Macaca mulatta Uncharacterized protein (LOC721200)

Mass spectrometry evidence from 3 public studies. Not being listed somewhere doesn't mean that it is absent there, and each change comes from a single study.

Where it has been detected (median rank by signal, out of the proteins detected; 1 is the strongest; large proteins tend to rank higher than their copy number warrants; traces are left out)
femoral vein [no. 240 of 3300 (1 study)]
ovary [no. 320 of 4400 (1 study)]
seminal plasma [no. 300 of 1600 (1 study)]
fallopian tube [no. 770 of 6400 (1 study)]
cecum [no. 1200 of 6500 (1 study)]
thyroid gland [no. 2300 of 5000 (1 study)]
uterus [no. 2300 of 4800 (1 study)]
carotid artery [no. 2400 of 4500 (1 study)]
spleen [no. 3100 of 6400 (1 study)]

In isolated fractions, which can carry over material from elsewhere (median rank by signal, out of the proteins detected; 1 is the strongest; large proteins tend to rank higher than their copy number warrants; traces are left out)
amniotic fluid, depleted of abundant proteins [no. 160 of 1300 (1 study)]

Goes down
albumin-depleted amniotic fluid from pregnant rhesus macaques | gestation day 110 vs day 85 | 1.6-fold (n=7)